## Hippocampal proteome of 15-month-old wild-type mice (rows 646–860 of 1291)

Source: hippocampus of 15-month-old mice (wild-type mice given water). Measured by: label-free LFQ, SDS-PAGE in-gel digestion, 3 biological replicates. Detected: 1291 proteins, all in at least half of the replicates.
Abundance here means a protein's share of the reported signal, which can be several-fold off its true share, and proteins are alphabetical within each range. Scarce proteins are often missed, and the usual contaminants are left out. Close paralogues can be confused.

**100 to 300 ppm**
Bin1
Cox6a1
Crk
Fabp3
H2az2/H2az1
Hmox2
Hnrnpab
Kgd4
Letm1
Lxn
Mcu
Ndufb6
Npm1
Pgp
Pip5k1c
Rpl10/Rpl10l
Rpl14
Sfxn1
Sfxn5
Srsf2
Strap
Tollip
Tomm70

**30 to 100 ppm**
Aars1
Abi1
Abr
Acat2
Acsl6
Actn4
Actr1b
Add3
Adh5
Ahcy
Akap5
Akr7a2
Aldh1l1
Aldh2
Ap3d1
Apoa1
Atp2b4
Baiap2
Bsg
C1qbp
Cacna2d1
Cadm1
Cadm2
Cap2
Cct4
Cd47
Cds2
Cenpv
Cfl2
Clu
Cndp2
Cops4
Cops5
Cops6
Coq9
Csnk2b
Ctbp1
Dctn2
Ddb1
Dlg3
Dmtn
Dnajb6
Dnm3
Dpysl3
Dpysl5
Dtd1
Eef1b
Eef1d
Ehd3
Eif4e
Epn1
Erc2
Ezr
Fdps
Fkbp3
Ganab
Gdap1l1
Get3
Git1
Gmfb
Gphn
Gprin1
Grin2b
Grm3
Gsk3b
Hadh
Hepacam
Hibadh
Hibch
Hnrnph1
Hnrnpl
Hpcal1
Hpcal4
Hyou1
Iars2
Iqsec1
Itpka
Kif21a
Kif5c
L1cam
Lancl1
Lmnb2
Macf1
Madd
Mapk3
Mff
Mink1
Mpc2
Myh9
Naca
Naxd
Ndrg1
Ndrg3
Ndrg4
Ndufb11
Ndufb3
Ndufs5
Nrxn1
Nsfl1c
Nt5dc3
Opcml
Pabpc1
Pafah1b1
Pak1
Pcdh1
Pde2a
Pdhx
Pgls
Pgm1
Phyhipl
Pi4ka
Plpbp
Plpp3
Ppm1a
Ppp1ca
Ppp1r9b
Ppp2r2a
Ppp3cb
Ppt1
Prkar2a
Prkca
Prkce
Prrt2
Prxl2a
Psma2
Psma4
Psmb7
Psmd7
Psph
Rab21
Rab35
Rab39a
Rab3b
Rab5a
Rapgef2
Rock2
Rogdi
Rph3a
Rpl10a
Rpl13
Rpl23a
Rpl27a
Rpl28
Rpl4
Rpl6
Rpl7
Rpl8
Rps14
Rps15a
Rps5
Rps6
Sar1a
Sars1
Scamp5
Scn2a
Scrn1
Septin9
Sgip1
Sgta
Sh3gl1
Sh3glb2
Shank2
Skp1
Slc2a3
Slc32a1
Slc4a10
Slc6a17
Slc7a14
Snrpd3
Sptb
Sri
Srm
Srsf1
Srsf3
Stum
Stx12
Stxbp5
Synpo
Taok1
Tceal5
Tf
Tln2
Tprg1l
Trim28
Ttyh1
Twf2
Txnl1
Ube2l3
Uqcr10
Vim
Vps29
Ykt6